Title: hisF2 – Putative imidazole glycerol phosphate synthase subunit hisF2, Pseudomonas aeruginosa

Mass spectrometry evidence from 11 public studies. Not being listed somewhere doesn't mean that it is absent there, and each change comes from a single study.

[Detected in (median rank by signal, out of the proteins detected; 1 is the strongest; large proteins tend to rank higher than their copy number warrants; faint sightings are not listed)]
cultured cells [rank 1100 of 2600 (7 studies, 420 to 1300)]
cultured cells (Pseudomonas aeruginosa with Pseudomonas phage phiKZ) [rank 1200 of 3000 (2 studies)]
intracellular in epithelial cells (Pseudomonas aeruginosa with Homo sapiens) [rank 1800 of 4200 (1 study)]

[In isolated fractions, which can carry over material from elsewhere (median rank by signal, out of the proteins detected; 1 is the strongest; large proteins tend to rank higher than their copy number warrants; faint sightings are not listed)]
cultured cells, extracellular vesicles [rank 310 of 1800 (1 study)]
cultured cells, membranes [rank 960 of 3600 (1 study)]

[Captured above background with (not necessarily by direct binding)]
heme probe IW39 vs DMSO, cells grown in LB medium [probe-labelled, biotin-enriched proteins from Pseudomonas aeruginosa PAO1 cells]: 3.4× (n=4)
heme probe IW39 vs DMSO, cells grown in minimal medium [probe-labelled, biotin-enriched proteins from Pseudomonas aeruginosa PAO1 cells]: 2.6× (n=4)